# Rbck1, RanBP-type and C3HC4-type zinc finger-containing protein 1 in Rattus norvegicus

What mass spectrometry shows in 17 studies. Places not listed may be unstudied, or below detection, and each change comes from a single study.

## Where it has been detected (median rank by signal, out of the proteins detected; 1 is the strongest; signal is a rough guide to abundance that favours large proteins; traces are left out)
INS-1E cells | #1300 of 10000 (1 study)
PC12 cells | #800 of 1900 (1 study)
spinal cord | #2500 of 6200 (3 studies, 2500 to 4000)
heart | #3300 of 6500 (2 studies, 3100 to 3400)
neurointermediate lobe of pituitary | #3600 of 7400 (2 studies, 2900 to 4300)
NR8383 cells | #3600 of 6000 (1 study)
INS-1 cells | #3400 of 5000 (1 study)
primitive heart tube | #4200 of 7100 (1 study)
heart primordium | #4200 of 7200 (1 study)
frontal cortex | #4300 of 6700 (1 study)
kidney | #4800 of 7600 (2 studies, 4100 to 5400)
hippocampus | #5700 of 8500 (2 studies, 5600 to 5800)

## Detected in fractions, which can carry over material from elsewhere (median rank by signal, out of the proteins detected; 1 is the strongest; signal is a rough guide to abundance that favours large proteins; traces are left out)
INS-1E cells, cytoplasm | #840 of 6800 (1 study)
INS-1E cells, nucleus | #2800 of 9300 (1 study)

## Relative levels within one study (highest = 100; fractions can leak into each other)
fractions of INS-1E cells: cytoplasm 100, whole 45, nucleus 18

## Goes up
7-day myotubes vs undifferentiated myoblasts [membrane-enriched fraction of rat L6 myoblast cell line differentiated into myotubes]: 1.3-fold (n=3)

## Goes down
cryoapplication spinal cord injury site vs intact (15 h) [spinal cord of adult Sprague-Dawley rats]: 1.9-fold (n=2)

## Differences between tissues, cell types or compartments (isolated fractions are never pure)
cytoplasm vs total lysate [Rattus norvegicus INS-1E cells]: 1.7-fold higher (n=3)
nucleus vs total lysate [Rattus norvegicus INS-1E cells]: 2.6-fold lower (n=3)